# GAUT11 (Hexosyltransferase GAUT11), Arabidopsis thaliana

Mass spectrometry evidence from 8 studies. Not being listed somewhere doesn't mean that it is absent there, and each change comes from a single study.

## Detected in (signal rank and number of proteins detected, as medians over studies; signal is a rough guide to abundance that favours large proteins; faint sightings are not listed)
root | no. 4300 of 7100 (4 studies, 3000 to 5500)
seed | no. 4900 of 7800 (1 study)
whole plant | no. 6000 of 10000 (1 study)

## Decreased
imbibed (48 h) vs after-ripened seeds, monosomal fraction [seeds of Arabidopsis thaliana accession Col-0]: 4.1× (n=3)
24 h white light vs 0 h (etiolated) [whole seedlings of Arabidopsis thaliana Col-0 grown 3 days in the dark]: 1.6× (n=3)